Title: Proteins co-purifying with GFP-tagged ATG-18 from adult Caenorhabditis elegans compared with untagged wild-type worms

ATG-18 is the nematode member of the WIPI/PROPPIN family. These proteins bind the membrane lipid phosphatidylinositol 3-phosphate and work with ATG-2 to build autophagosomes. However, this study found that ATG-18 is needed for the extended lifespan of germline-deficient worms through a function independent of autophagy. Whole adult worms expressing ATG-18::GFP in an otherwise wild-type background were lysed and immunoprecipitated with anti-GFP. The same pull-down was done on untagged N2 worms to mark proteins that stick to the beads nonspecifically, and both strains went through the same 15 °C to 25 °C temperature shift.

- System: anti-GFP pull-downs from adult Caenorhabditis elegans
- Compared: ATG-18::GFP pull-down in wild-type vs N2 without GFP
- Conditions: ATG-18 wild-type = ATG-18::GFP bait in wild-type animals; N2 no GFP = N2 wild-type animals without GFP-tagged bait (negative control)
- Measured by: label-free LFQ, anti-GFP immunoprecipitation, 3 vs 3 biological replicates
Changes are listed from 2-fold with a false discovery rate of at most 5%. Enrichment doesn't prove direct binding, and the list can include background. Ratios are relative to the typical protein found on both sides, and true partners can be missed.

Of 143 proteins compared, 27 were enriched.

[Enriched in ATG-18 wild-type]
symbol	protein	fold	same direction in	q
atg-18	Autophagy-related protein 18	120×	3/3	4e-07
F01G4.6	Phosphate carrier protein, mitochondrial	20×	3/3	4e-07
prdx-2	Peroxiredoxin prdx-2	5.6×	3/3	0.0002
phb-2	Mitochondrial prohibitin complex protein 2	5×	3/3	0.0007
atp-2	ATP synthase subunit beta, mitochondrial	3.4×	3/3	0.0009
cgh-1	ATP-dependent RNA helicase cgh-1	3.1×	3/3	0.0007
atp-1	ATP synthase subunit alpha, mitochondrial	2.9×	3/3	0.005
eef-2	Elongation factor 2	2.5×	3/3	0.007
rps-12	Small ribosomal subunit protein eS12	2.1×	3/3	0.004
ucr-1	Cytochrome b-c1 complex subunit 1, mitochondrial	2×	3/3	0.04

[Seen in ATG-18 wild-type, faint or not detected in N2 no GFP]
symbol	protein	replicates detected
misc-1	Mitochondrial 2-oxoglutarate/malate carrier protein	3/3
vdac-1	Probable voltage-dependent anion-selective channel	3/3
ubq-2/ubq-1	Ubiquitin-ribosomal protein eL40 fusion protein	3/3
vha-5	V-type proton ATPase 116 kDa subunit a 2	3/3
trap-4	Translocon-associated protein subunit delta	3/3
sec-61		3/3
atp-5	ATP synthase subunit d, mitochondrial	3/3
vha-16	V-type proton ATPase subunit	3/3
cav-1	Caveolin-1	3/3
asb-2	ATP synthase F(0) complex subunit B2, mitochondrial	3/3
ile-1	ERGIC-53-like protein	3/3
sft-4	Surfeit locus protein 4 homolog	3/3
trap-2	Translocon-associated protein subunit beta	3/3
hpo-8	Very-long-chain (3R)-3-hydroxyacyl-CoA dehydratase hpo-8	3/3
lec-3	32 kDa beta-galactoside-binding lectin lec-3	3/3
vpr-1	Major sperm protein	3/3
cox-4	Cytochrome c oxidase subunit 4	3/3

Besides the bait itself, the enriched proteins are mostly membrane components. These include mitochondrial ATP synthase subunits, the phosphate and 2-oxoglutarate/malate carriers, prohibitin and VDAC, along with ER translocon subunits (TRAP, SEC-61) and V-ATPase subunits. This fits a lipid-binding bait that brings down membrane fragments, so many of these are likely co-purifying abundant membrane proteins rather than direct binding partners.